**Proteins in the medial ganglionic eminence of human fetal brain at mid-gestation (FFPE autopsy tissue) (rows 1–381 of 763)**

The medial ganglionic eminence is a ventral forebrain germinal region. It produces most cortical GABAergic interneurons, which migrate tangentially into the cortex. Cores were taken from formalin-fixed, paraffin-embedded normal fetal autopsy brains at 14–16 gestational weeks, and the proteins were heat-extracted and analysed by label-free mass spectrometry.

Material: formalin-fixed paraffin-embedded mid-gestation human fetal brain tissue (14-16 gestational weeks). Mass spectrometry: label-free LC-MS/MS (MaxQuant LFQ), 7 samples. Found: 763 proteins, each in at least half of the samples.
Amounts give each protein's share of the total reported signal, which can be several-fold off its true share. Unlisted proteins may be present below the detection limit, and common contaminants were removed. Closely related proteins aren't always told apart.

rank,symbol,accession,protein,abundance (ppm),found_in
1,H4C1,P62805,Histone H4,250000,7/7
2,H2AC4/H2AC25,P04908,Histone H2A type 1-B/E,180000,7/7
3,H2BC4/H2BC14/H2BC15/…,P62807,Histone H2B type 1-C/E/F/G/I,170000,7/7
4,H3-3A,P84243,Histone H3.3,100000,7/7
5,ACTG1,P63261,"Actin, cytoplasmic 2",27000,7/7
6,TUBA1A/TUBA3D/TUBA3C/…,Q71U36,Tubulin alpha-1A chain,17000,7/7
7,ALB,P02768,Albumin,13000,7/7
8,CKB,P12277,Creatine kinase B-type,7800,7/7
9,VIM,P08670,Vimentin,7400,7/7
10,H1-4,P10412,Histone H1.4,7400,7/7
11,UBA52/RPS27A/UBB/…,P62987,Ubiquitin-ribosomal protein eL40 fusion protein,7000,7/7
12,STMN1,P16949,Stathmin,6400,7/7
13,H1-5,P16401,Histone H1.5,6100,7/7
14,TUBB4B,P68371,Tubulin beta-4B chain,5900,7/7
15,PPIA,P62937,Peptidyl-prolyl cis-trans isomerase A,5500,7/7
16,H2AC14/H2AC12/H2AC11/…,Q99878,Histone H2A type 1-J,3900,7/7
17,TUBB2B,Q9BVA1,Tubulin beta-2B chain,3900,7/7
18,HSPA8,P11142,Heat shock cognate 71 kDa protein,3300,7/7
19,CFL1,P23528,Cofilin-1,3300,7/7
20,H1-2,P16403,Histone H1.2,3200,7/7
21,PRDX2,P32119,Peroxiredoxin-2,3100,7/7
22,HBG2,P69892,Hemoglobin subunit gamma-2,3000,7/7
23,MAP1B,P46821,Microtubule-associated protein 1B,2800,7/7
24,DPYSL3,Q14195,Dihydropyrimidinase-related protein 3,2700,7/7
25,GAPDH,P04406,Glyceraldehyde-3-phosphate dehydrogenase,2600,7/7
26,HBA1,P69905,Hemoglobin subunit alpha,2500,7/7
27,H2BC21/H2BC11,Q16778,Histone H2B type 2-E,2500,7/7
28,DPYSL2,Q16555,Dihydropyrimidinase-related protein 2,2500,7/7
29,YWHAZ,P63104,14-3-3 protein zeta/delta,2400,7/7
30,PTMA,P06454,Prothymosin alpha,2400,7/7
31,PKM,P14618,Pyruvate kinase PKM,2200,7/7
32,TUBB,P07437,Tubulin beta chain,2100,7/7
33,ENO1,P06733,Alpha-enolase,1900,7/7
34,FABP5,Q01469,Fatty acid-binding protein 5,1700,7/7
35,H1-3,P16402,Histone H1.3,1700,7/7
36,HSP90AA1,P07900,Heat shock protein HSP 90-alpha,1600,7/7
37,ANXA5,P08758,Annexin A5,1600,7/7
38,ATP5F1A,P25705,"ATP synthase F(1) complex subunit alpha, mitochondrial",1400,7/7
39,NES,P48681,Nestin,1300,7/7
40,CALM3/CALM2/CALM1,P0DP25,Calmodulin-3,1300,7/7
41,HSPA1B/HSPA1A,P0DMV9,Heat shock 70 kDa protein 1B,1300,7/7
42,TUBB3,Q13509,Tubulin beta-3 chain,1300,7/7
43,HNRNPK,P61978,Heterogeneous nuclear ribonucleoprotein K,1200,7/7
44,EEF1A1P5/EEF1A1,Q5VTE0,Putative elongation factor 1-alpha-like 3,1200,7/7
45,H2AZ2/H2AZ1,Q71UI9,Histone H2A.V,1100,7/7
46,HNRNPA2B1,P22626,Heterogeneous nuclear ribonucleoproteins A2/B1,1000,7/7
47,UBA1,P22314,Ubiquitin-like modifier-activating enzyme 1,990,7/7
48,DDAH1,O94760,"N(G),N(G)-dimethylarginine dimethylaminohydrolase 1",990,7/7
49,HBB,P68871,Hemoglobin subunit beta,960,7/7
50,TTR,P02766,Transthyretin,950,7/7
51,SRSF3,P84103,Serine/arginine-rich splicing factor 3,940,7/7
52,TPI1,P60174,Triosephosphate isomerase,920,7/7
53,NCL,P19338,Nucleolin,920,7/7
54,GDI1,P31150,Rab GDP dissociation inhibitor alpha,900,7/7
55,DDAH2,O95865,Putative hydrolase DDAH2,860,7/7
56,SNRPD3,P62318,Small nuclear ribonucleoprotein Sm D3,860,7/7
57,PRDX1,Q06830,Peroxiredoxin-1,850,7/7
58,PHGDH,O43175,D-3-phosphoglycerate dehydrogenase,830,7/7
59,H1-10,Q92522,Histone H1.10,810,7/7
60,ATP5F1B,P06576,"ATP synthase F(1) complex subunit beta, mitochondrial",810,7/7
61,FABP7,O15540,"Fatty acid-binding protein, brain",800,7/7
62,H1-0,P07305,Histone H1.0,780,7/7
63,FSCN1,Q16658,Fascin,750,7/7
64,PGLS,O95336,6-phosphogluconolactonase,750,7/7
65,LDHB,P07195,L-lactate dehydrogenase B chain,730,7/7
66,RPSA,P08865,Small ribosomal subunit protein uS2,730,7/7
67,PAFAH1B3,Q15102,Platelet-activating factor acetylhydrolase IB subunit alpha1,720,7/7
68,DYNLRB1/DYNLRB2,Q9NP97,Dynein light chain roadblock-type 1,700,7/7
69,MACROH2A1,O75367,Core histone macro-H2A.1,660,7/7
70,HSPB1,P04792,Heat shock protein beta-1,650,7/7
71,MSN,P26038,Moesin,640,7/7
72,CCT2,P78371,T-complex protein 1 subunit beta,630,7/7
73,VCP,P55072,Transitional endoplasmic reticulum ATPase,630,7/7
74,YWHAE,P62258,14-3-3 protein epsilon,600,7/7
75,YWHAG,P61981,14-3-3 protein gamma,590,7/7
76,HSPE1,P61604,"10 kDa heat shock protein, mitochondrial",580,7/7
77,HP1BP3,Q5SSJ5,Heterochromatin protein 1-binding protein 3,580,7/7
78,TMSB4X,P62328,Thymosin beta-4,580,7/7
79,SRSF7,Q16629,Serine/arginine-rich splicing factor 7,580,7/7
80,TBCA,O75347,Tubulin-specific chaperone A,570,7/7
81,LMNB1,P20700,Lamin-B1,560,7/7
82,PEBP1,P30086,Phosphatidylethanolamine-binding protein 1,560,7/7
83,TMPO,P42167,"Lamina-associated polypeptide 2, isoforms beta/gamma",550,7/7
84,MACROH2A2,Q9P0M6,Core histone macro-H2A.2,550,7/7
85,CRMP1,Q14194,Dihydropyrimidinase-related protein 1,540,7/7
86,RPS16,P62249,Small ribosomal subunit protein uS9,530,7/7
87,RPS3,P23396,Small ribosomal subunit protein uS3,520,7/7
88,SRSF1,Q07955,Serine/arginine-rich splicing factor 1,520,7/7
89,LDHA,P00338,L-lactate dehydrogenase A chain,520,7/7
90,EIF4A2,Q14240,Eukaryotic initiation factor 4A-II,510,7/7
91,HNRNPD,Q14103,Heterogeneous nuclear ribonucleoprotein D0,510,7/7
92,HNRNPA1/HNRNPA1L2,P09651,Heterogeneous nuclear ribonucleoprotein A1,500,7/7
93,GNAO1,P09471,Guanine nucleotide-binding protein G(o) subunit alpha,500,7/7
94,RBMX/RBMXL1,P38159,"RNA-binding motif protein, X chromosome",500,7/7
95,HNRNPC,P07910,Heterogeneous nuclear ribonucleoproteins C1/C2,500,7/7
96,ERH,P84090,Enhancer of rudimentary homolog,480,7/7
97,DCX,O43602,Neuronal migration protein doublecortin,470,7/7
98,PGK1,P00558,Phosphoglycerate kinase 1,470,7/7
99,EEF1D,P29692,Elongation factor 1-delta,470,7/7
100,SARNP,P82979,SAP domain-containing ribonucleoprotein,460,7/7
101,SPTBN1,Q01082,"Spectrin beta chain, non-erythrocytic 1",450,7/7
102,CAPZA2,P47755,F-actin-capping protein subunit alpha-2,450,7/7
103,PFN1,P07737,Profilin-1,450,7/7
104,DYNC1H1,Q14204,Cytoplasmic dynein 1 heavy chain 1,450,7/7
105,TMSB15B/TMSB15A,P0CG35,Thymosin beta-15B,440,7/7
106,RAB11B/RAB11A,Q15907,Ras-related protein Rab-11B,430,7/7
107,HNRNPR,O43390,Heterogeneous nuclear ribonucleoprotein R,430,7/7
108,DBN1,Q16643,Drebrin,430,7/7
109,TCP1,P17987,T-complex protein 1 subunit alpha,420,7/7
110,HSP90AB1,P08238,Heat shock protein HSP 90-beta,420,7/7
111,GDI2,P50395,Rab GDP dissociation inhibitor beta,420,7/7
112,SFPQ,P23246,"Splicing factor, proline- and glutamine-rich",410,7/7
113,INA,Q16352,Alpha-internexin,410,7/7
114,SET/SETSIP,Q01105,Protein SET,410,7/7
115,PRDX6,P30041,Peroxiredoxin-6,410,7/7
116,SRP14,P37108,Signal recognition particle 14 kDa protein,410,7/7
117,RAN,P62826,GTP-binding nuclear protein Ran,400,7/7
118,CCT8,P50990,T-complex protein 1 subunit theta,400,7/7
119,HNRNPU,Q00839,Heterogeneous nuclear ribonucleoprotein U,390,7/7
120,ARPC4,P59998,Actin-related protein 2/3 complex subunit 4,390,7/7
121,AFP,P02771,Alpha-fetoprotein,390,7/7
122,EEF2,P13639,Elongation factor 2,380,7/7
123,LSM3,P62310,U6 snRNA-associated Sm-like protein LSm3,380,7/7
124,HNRNPH1,P31943,Heterogeneous nuclear ribonucleoprotein H,370,7/7
125,PARP1,P09874,Poly [ADP-ribose] polymerase 1,370,7/7
126,RPS7,P62081,Small ribosomal subunit protein eS7,370,7/7
127,RPL13,P26373,Large ribosomal subunit protein eL13,370,7/7
128,PAICS,P22234,Bifunctional phosphoribosylaminoimidazole carboxylase/phosphoribosylaminoimidazole succinocarboxamide synthetase,370,7/7
129,HSPA5,P11021,Endoplasmic reticulum chaperone BiP,360,7/7
130,RPS20,P60866,Small ribosomal subunit protein uS10,360,7/7
131,TKT,P29401,Transketolase,360,7/7
132,SERPINA1,P01009,Alpha-1-antitrypsin,360,7/7
133,SPTAN1,Q13813,"Spectrin alpha chain, non-erythrocytic 1",360,7/7
134,DDX39B/DDX39A,Q13838,Spliceosome RNA helicase DDX39B,350,7/7
135,PRF1,P14222,Perforin-1,350,7/7
136,YWHAH,Q04917,14-3-3 protein eta,340,7/7
137,RPS18,P62269,Small ribosomal subunit protein uS13,340,7/7
138,HNRNPH3,P31942,Heterogeneous nuclear ribonucleoprotein H3,340,7/7
139,ENO2,P09104,Gamma-enolase,340,7/7
140,PEA15,Q15121,Astrocytic phosphoprotein PEA-15,340,7/7
141,ALDOA,P04075,Fructose-bisphosphate aldolase A,340,7/7
142,RPL6,Q02878,Large ribosomal subunit protein eL6,340,7/7
143,UBE2N/UBE2NL,P61088,Ubiquitin-conjugating enzyme E2 N,340,7/7
144,RPS9,P46781,Small ribosomal subunit protein uS4,330,7/7
145,HSPD1,P10809,"60 kDa heat shock protein, mitochondrial",330,7/7
146,GNB1,P62873,Guanine nucleotide-binding protein G(I)/G(S)/G(T) subunit beta-1,330,7/7
147,TPM3,P06753,Tropomyosin alpha-3 chain,330,7/7
148,EZR,P15311,Ezrin,320,7/7
149,PTMS,P20962,Parathymosin,320,6/7
150,LRRC47,Q8N1G4,Leucine-rich repeat-containing protein 47,320,7/7
151,KPNB1,Q14974,Importin subunit beta-1,320,7/7
152,MDH2,P40926,"Malate dehydrogenase, mitochondrial",320,7/7
153,GNB2,P62879,Guanine nucleotide-binding protein G(I)/G(S)/G(T) subunit beta-2,320,6/7
154,RPS28,P62857,Small ribosomal subunit protein eS28,310,7/7
155,RPL12,P30050,Large ribosomal subunit protein uL11,310,7/7
156,PDCD5,O14737,Programmed cell death protein 5,310,7/7
157,MAP2,P11137,Microtubule-associated protein 2,310,7/7
158,SEPTIN2,Q15019,Septin-2,300,7/7
159,PHB1,P35232,Prohibitin 1,300,7/7
160,ELAVL1,Q15717,ELAV-like protein 1,300,7/7
161,HSP90B1,P14625,Endoplasmin,300,7/7
162,RPL18,Q07020,Large ribosomal subunit protein eL18,300,7/7
163,CCT6A,P40227,T-complex protein 1 subunit zeta,290,7/7
164,SEPTIN11,Q9NVA2,Septin-11,290,7/7
165,RAB2A/RAB2B,P61019,Ras-related protein Rab-2A,290,7/7
166,CCT4,P50991,T-complex protein 1 subunit delta,290,7/7
167,UCHL1,P09936,Ubiquitin carboxyl-terminal hydrolase isozyme L1,290,7/7
168,RPL7,P18124,Large ribosomal subunit protein uL30,290,7/7
169,RPL31,P62899,Large ribosomal subunit protein eL31,290,7/7
170,GANAB,Q14697,Neutral alpha-glucosidase AB,290,7/7
171,RPS10/RPS10P5,P46783,Small ribosomal subunit protein eS10,280,7/7
172,PCBP1,Q15365,Poly(rC)-binding protein 1,280,7/7
173,RPS14,P62263,Small ribosomal subunit protein uS11,280,7/7
174,NPEPPS,P55786,Puromycin-sensitive aminopeptidase,270,7/7
175,PDIA3,P30101,Protein disulfide-isomerase A3,270,7/7
176,CCT3,P49368,T-complex protein 1 subunit gamma,270,7/7
177,DPYSL5,Q9BPU6,Dihydropyrimidinase-related protein 5,270,7/7
178,CORO1C,Q9ULV4,Coronin-1C,270,7/7
179,RPL11,P62913,Large ribosomal subunit protein uL5,260,7/7
180,PGRMC1,O00264,Membrane-associated progesterone receptor component 1,260,7/7
181,RAB7A,P51149,Ras-related protein Rab-7a,250,7/7
182,PTBP1,P26599,Polypyrimidine tract-binding protein 1,250,7/7
183,ILF2,Q12905,Interleukin enhancer-binding factor 2,250,7/7
184,FLNA,P21333,Filamin-A,250,7/7
185,MIF,P14174,Macrophage migration inhibitory factor,240,4/7
186,GSTP1,P09211,Glutathione S-transferase P,240,7/7
187,NPM1,P06748,Nucleophosmin,230,7/7
188,MARCKSL1,P49006,MARCKS-related protein,230,6/7
189,EEF1G,P26641,Elongation factor 1-gamma,230,7/7
190,RUVBL2,Q9Y230,RuvB-like 2,230,7/7
191,CAND1,Q86VP6,Cullin-associated NEDD8-dissociated protein 1,230,7/7
192,TF,P02787,Serotransferrin,230,7/7
193,LMNB2,Q03252,Lamin-B2,220,7/7
194,NACA,Q13765,Nascent polypeptide-associated complex subunit alpha,220,7/7
195,TMSB10,P63313,Thymosin beta-10,220,7/7
196,PSMB6,P28072,Proteasome subunit beta type-6,220,7/7
197,PABPC1,P11940,Polyadenylate-binding protein 1,220,7/7
198,RPS19,P39019,Small ribosomal subunit protein eS19,220,7/7
199,RPS8,P62241,Small ribosomal subunit protein eS8,220,7/7
200,RBM39,Q14498,RNA-binding protein 39,220,7/7
201,EXOC3L4,Q17RC7,Exocyst complex component 3-like protein 4,220,6/7
202,IRGQ,Q8WZA9,Immunity-related GTPase family Q protein,220,6/7
203,USP5,P45974,Ubiquitin carboxyl-terminal hydrolase 5,210,7/7
204,PPA1,Q15181,Inorganic pyrophosphatase,210,7/7
205,RPS13,P62277,Small ribosomal subunit protein uS15,210,7/7
206,PCBP2,Q15366,Poly(rC)-binding protein 2,210,7/7
207,XRCC6,P12956,X-ray repair cross-complementing protein 6,210,7/7
208,RPL22,P35268,Large ribosomal subunit protein eL22,210,7/7
209,CNDP2,Q96KP4,Cytosolic non-specific dipeptidase,210,7/7
210,DDX17,Q92841,Probable ATP-dependent RNA helicase DDX17,210,7/7
211,TALDO1,P37837,Transaldolase,210,7/7
212,RPLP0/RPLP0P6,P05388,Large ribosomal subunit protein uL10,210,7/7
213,TNC,P24821,Tenascin,200,7/7
214,PABPN1/BCL2L2,Q86U42,Polyadenylate-binding protein 2,200,7/7
215,RAB6A,P20340,Ras-related protein Rab-6A,200,6/7
216,FUBP1,Q96AE4,Far upstream element-binding protein 1,200,7/7
217,PAFAH1B2,P68402,Platelet-activating factor acetylhydrolase IB subunit alpha2,200,6/7
218,NCAM1,P13591,Neural cell adhesion molecule 1,200,7/7
219,RPL7A,P62424,Large ribosomal subunit protein eL8,200,7/7
220,MATR3,P43243,Matrin-3,200,7/7
221,RBBP4,Q09028,Histone-binding protein RBBP4,190,7/7
222,HNRNPM,P52272,Heterogeneous nuclear ribonucleoprotein M,190,7/7
223,ANXA6,P08133,Annexin A6,190,7/7
224,KHSRP,Q92945,Far upstream element-binding protein 2,190,7/7
225,HMGB2,P26583,High mobility group protein B2,190,7/7
226,CLIC1,O00299,Chloride intracellular channel protein 1,190,7/7
227,YWHAQ,P27348,14-3-3 protein theta,190,7/7
228,PFN2,P35080,Profilin-2,180,7/7
229,RAB1A,P62820,Ras-related protein Rab-1A,180,7/7
230,MCM3,P25205,DNA replication licensing factor MCM3,180,7/7
231,SNRPD1,P62314,Small nuclear ribonucleoprotein Sm D1,180,6/7
232,UBE2V2,Q15819,Ubiquitin-conjugating enzyme E2 variant 2,180,7/7
233,SH3BGRL,O75368,Adapter SH3BGRL,180,7/7
234,RACK1,P63244,Small ribosomal subunit protein RACK1,180,7/7
235,MDH1,P40925,"Malate dehydrogenase, cytoplasmic",180,7/7
236,ARHGDIA,P52565,Rho GDP-dissociation inhibitor 1,180,7/7
237,RPL8,P62917,Large ribosomal subunit protein uL2,170,6/7
238,PDIA6,Q15084,Protein disulfide-isomerase A6,170,7/7
239,APEX1,P27695,DNA repair nuclease/redox regulator APEX1,170,7/7
240,RALY,Q9UKM9,RNA-binding protein Raly,170,7/7
241,JPT1,Q9UK76,Jupiter microtubule associated homolog 1,170,7/7
242,NSFL1C,Q9UNZ2,NSFL1 cofactor p47,170,7/7
243,RPS2,P15880,Small ribosomal subunit protein uS5,170,7/7
244,CLTC,Q00610,Clathrin heavy chain 1,170,7/7
245,PSMA6,P60900,Proteasome subunit alpha type-6,170,7/7
246,MAP4,P27816,Microtubule-associated protein 4,160,7/7
247,ALYREF,Q86V81,THO complex subunit 4,160,7/7
248,CUTA,O60888,Protein CutA,160,6/7
249,RPS5,P46782,Small ribosomal subunit protein uS7,160,7/7
250,PSMA4,P25789,Proteasome subunit alpha type-4,160,7/7
251,PGD,P52209,"6-phosphogluconate dehydrogenase, decarboxylating",160,6/7
252,CCT5,P48643,T-complex protein 1 subunit epsilon,160,7/7
253,GOT1,P17174,"Aspartate aminotransferase, cytoplasmic",160,7/7
254,ST13/ST13P4/ST13P5,P50502,Hsc70-interacting protein,160,7/7
255,SCRN1,Q12765,Secernin-1,160,7/7
256,DCTPP1,Q9H773,dCTP pyrophosphatase 1,150,7/7
257,CARHSP1,Q9Y2V2,Calcium-regulated heat-stable protein 1,150,6/7
258,GLOD4,Q9HC38,Glyoxalase domain-containing protein 4,150,7/7
259,VCAN,P13611,Versican core protein,150,7/7
260,ATP1A3,P13637,Sodium/potassium-transporting ATPase subunit alpha-3,150,7/7
261,MAPT,P10636,Microtubule-associated protein tau,140,7/7
262,PPP2R1A,P30153,Serine/threonine-protein phosphatase 2A 65 kDa regulatory subunit A alpha isoform,140,7/7
263,CENPV,Q7Z7K6,Centromere protein V,140,7/7
264,MAPK1,P28482,Mitogen-activated protein kinase 1,140,7/7
265,RTN4,Q9NQC3,Reticulon-4,140,7/7
266,RPS11,P62280,Small ribosomal subunit protein uS17,140,7/7
267,PSIP1,O75475,PC4 and SFRS1-interacting protein,140,7/7
268,RPL30,P62888,Large ribosomal subunit protein eL30,140,6/7
269,AGT,P01019,Angiotensinogen,140,7/7
270,PGAM1/PGAM2,P18669,Phosphoglycerate mutase 1,140,7/7
271,RPLP1,P05386,Large ribosomal subunit protein P1,140,4/7
272,FAU,P62861,Ubiquitin-like FUBI-ribosomal protein eS30 fusion protein,130,7/7
273,MYO1B,O43795,Unconventional myosin-Ib,130,5/7
274,RCC1,P18754,Regulator of chromosome condensation,130,6/7
275,HSD17B10,Q99714,3-hydroxyacyl-CoA dehydrogenase type-2,130,7/7
276,MYL12A/MYL12B,P19105,Myosin regulatory light chain 12A,130,7/7
277,ANK2,Q01484,Ankyrin-2,130,7/7
278,SYNCRIP,O60506,Heterogeneous nuclear ribonucleoprotein Q,130,7/7
279,HSPA9,P38646,"Stress-70 protein, mitochondrial",130,7/7
280,DPYSL4,O14531,Dihydropyrimidinase-related protein 4,130,7/7
281,PFDN1,O60925,Prefoldin subunit 1,130,7/7
282,PSMB5,P28074,Proteasome subunit beta type-5,130,7/7
283,HMGB1/HMGB1P1,P09429,High mobility group protein B1,130,7/7
284,SNRPD2,P62316,Small nuclear ribonucleoprotein Sm D2,130,4/7
285,WDR1,O75083,WD repeat-containing protein 1,130,7/7
286,SSRP1,Q08945,FACT complex subunit SSRP1,130,6/7
287,ANXA2/ANXA2P2,P07355,Annexin A2,120,7/7
288,CDH2,P19022,Cadherin-2,120,6/7
289,SRSF10,O75494,Serine/arginine-rich splicing factor 10,120,6/7
290,PARK7,Q99497,Parkinson disease protein 7,120,7/7
291,ACYP1,P07311,Acylphosphatase-1,120,7/7
292,BASP1,P80723,Brain acid soluble protein 1,120,7/7
293,ILF3,Q12906,Interleukin enhancer-binding factor 3,120,7/7
294,GLUD1/GLUD2,P00367,"Glutamate dehydrogenase 1, mitochondrial",120,7/7
295,LRP1,Q07954,Prolow-density lipoprotein receptor-related protein 1,120,7/7
296,NEDD4L,Q96PU5,E3 ubiquitin-protein ligase NEDD4-like,120,7/7
297,RPS15A,P62244,Small ribosomal subunit protein uS8,120,7/7
298,DUT,P33316,"Deoxyuridine 5'-triphosphate nucleotidohydrolase, mitochondrial",120,7/7
299,CANX,P27824,Calnexin,120,7/7
300,HINT1,P49773,Adenosine 5'-monophosphoramidase HINT1,120,7/7
301,SUB1,P53999,Activated RNA polymerase II transcriptional coactivator p15,120,7/7
302,CAPZA1,P52907,F-actin-capping protein subunit alpha-1,110,7/7
303,DSTN,P60981,Destrin,110,7/7
304,PGRMC2,O15173,Membrane-associated progesterone receptor component 2,110,7/7
305,TRA2B,P62995,Transformer-2 protein homolog beta,110,7/7
306,GPI,P06744,Glucose-6-phosphate isomerase,110,7/7
307,CNRIP1,Q96F85,CB1 cannabinoid receptor-interacting protein 1,110,5/7
308,MYH10,P35580,Myosin-10,110,7/7
309,SARS1,P49591,"Serine--tRNA ligase, cytoplasmic",110,6/7
310,RUVBL1,Q9Y265,RuvB-like 1,110,7/7
311,CIRBP,Q14011,Cold-inducible RNA-binding protein,110,7/7
312,PHB2,Q99623,Prohibitin-2,110,7/7
313,PSMA2,P25787,Proteasome subunit alpha type-2,110,6/7
314,UFM1,P61960,Ubiquitin-fold modifier 1,110,6/7
315,RPL9,P32969,Large ribosomal subunit protein uL6,110,7/7
316,RCC2,Q9P258,Protein RCC2,110,7/7
317,PA2G4,Q9UQ80,Proliferation-associated protein 2G4,110,7/7
318,PYGB,P11216,"Glycogen phosphorylase, brain form",110,7/7
319,MAT2B,Q9NZL9,Methionine adenosyltransferase 2 subunit beta,110,6/7
320,HNRNPA0,Q13151,Heterogeneous nuclear ribonucleoprotein A0,110,6/7
321,TRA2A,Q13595,Transformer-2 protein homolog alpha,110,7/7
322,PFDN2,Q9UHV9,Prefoldin subunit 2,110,7/7
323,MYL6,P60660,Myosin light polypeptide 6,110,7/7
324,CLIP2,Q9UDT6,CAP-Gly domain-containing linker protein 2,110,6/7
325,ELAVL2,Q12926,ELAV-like protein 2,110,7/7
326,NAGK,Q9UJ70,N-acetyl-D-glucosamine kinase,110,7/7
327,TUBA1B,P68363,Tubulin alpha-1B chain,110,5/7
328,PSMA5,P28066,Proteasome subunit alpha type-5,100,6/7
329,RAC3/RAC2,P60763,Ras-related C3 botulinum toxin substrate 3,100,7/7
330,RNASEH2C,Q8TDP1,Ribonuclease H2 subunit C,100,7/7
331,TRIM28,Q13263,Transcription intermediary factor 1-beta,100,7/7
332,RPS3A,P61247,Small ribosomal subunit protein eS1,100,6/7
333,SRSF9,Q13242,Serine/arginine-rich splicing factor 9,100,7/7
334,FASN,P49327,Fatty acid synthase,100,7/7
335,HNRNPAB,Q99729,Heterogeneous nuclear ribonucleoprotein A/B,100,7/7
336,TOP2B,Q02880,DNA topoisomerase 2-beta,100,7/7
337,GNAS,P63092,Guanine nucleotide-binding protein G(s) subunit alpha isoforms short,100,7/7
338,NEDD8,Q15843,Ubiquitin-like protein NEDD8,100,7/7
339,NAP1L4,Q99733,Nucleosome assembly protein 1-like 4,100,7/7
340,ATP5PO,P48047,"ATP synthase peripheral stalk subunit OSCP, mitochondrial",100,7/7
341,PSMA3,P25788,Proteasome subunit alpha type-3,100,7/7
342,LSM2,Q9Y333,U6 snRNA-associated Sm-like protein LSm2,100,6/7
343,PRR36,Q9H6K5,Proline-rich protein 36,99,7/7
344,RPN1,P04843,Dolichyl-diphosphooligosaccharide--protein glycosyltransferase subunit 1,99,7/7
345,NAP1L1,P55209,Nucleosome assembly protein 1-like 1,99,6/7
346,ACBD7,Q8N6N7,Acyl-CoA-binding domain-containing protein 7,99,7/7
347,STIP1,P31948,Stress-induced-phosphoprotein 1,98,6/7
348,ATP5F1D,P30049,"ATP synthase F(1) complex subunit delta, mitochondrial",98,7/7
349,FARSB,Q9NSD9,Phenylalanine--tRNA ligase beta subunit,97,7/7
350,TPM4,P67936,Tropomyosin alpha-4 chain,96,7/7
351,SAFB,Q15424,Scaffold attachment factor B1,96,7/7
352,RPS26/RPS26P11,P62854,Small ribosomal subunit protein eS26,96,5/7
353,STX7,O15400,Syntaxin-7,95,7/7
354,RPL4,P36578,Large ribosomal subunit protein uL4,95,7/7
355,LSM8,O95777,U6 snRNA-associated Sm-like protein LSm8,94,7/7
356,NCAN,O14594,Neurocan core protein,94,5/7
357,NOVA2,Q9UNW9,RNA-binding protein Nova-2,93,7/7
358,DCTN2,Q13561,Dynactin subunit 2,92,7/7
359,EIF4H,Q15056,Eukaryotic translation initiation factor 4H,92,6/7
360,GMFB,P60983,Glia maturation factor beta,91,6/7
361,NONO,Q15233,Non-POU domain-containing octamer-binding protein,90,7/7
362,UBQLN4/UBQLN1,Q9NRR5,Ubiquilin-4,90,7/7
363,PRDX5,P30044,"Peroxiredoxin-5, mitochondrial",90,7/7
364,PSPC1,Q8WXF1,Paraspeckle component 1,90,7/7
365,ARF1/ARF3,P84077,ADP-ribosylation factor 1,90,6/7
366,CRYM,Q14894,Ketimine reductase mu-crystallin,89,6/7
367,HSPA4,P34932,Heat shock 70 kDa protein 4,89,7/7
368,VTA1,Q9NP79,Vacuolar protein sorting-associated protein VTA1 homolog,88,4/7
369,EIF5A/EIF5A2,P63241,Eukaryotic translation initiation factor 5A-1,88,7/7
370,DNM1L,O00429,Dynamin-1-like protein,88,6/7
371,NME2/NME2P1,P22392,Nucleoside diphosphate kinase B,88,6/7
372,OXSR1,O95747,Serine/threonine-protein kinase OSR1,87,5/7
373,RPLP2,P05387,Large ribosomal subunit protein P2,87,6/7
374,CAPZB,P47756,F-actin-capping protein subunit beta,87,6/7
375,ELAVL3,Q14576,ELAV-like protein 3,86,6/7
376,ALDOC,P09972,Fructose-bisphosphate aldolase C,85,7/7
377,VARS1,P26640,Valine--tRNA ligase,85,6/7
378,SRRM2,Q9UQ35,Serine/arginine repetitive matrix protein 2,85,7/7
379,NUDT3,O95989,Diphosphoinositol polyphosphate phosphohydrolase 1,84,5/7
380,ACTN4,O43707,Alpha-actinin-4,84,5/7
381,DYNC1I2,Q13409,Cytoplasmic dynein 1 intermediate chain 2,84,7/7

Histones account for much of the signal, as expected for a highly cellular proliferative zone. The neural stem cell intermediate filament nestin (NES) ranks among the more abundant proteins, beside vimentin and stathmin. Transthyretin likely comes from the nearby ventricular fluid.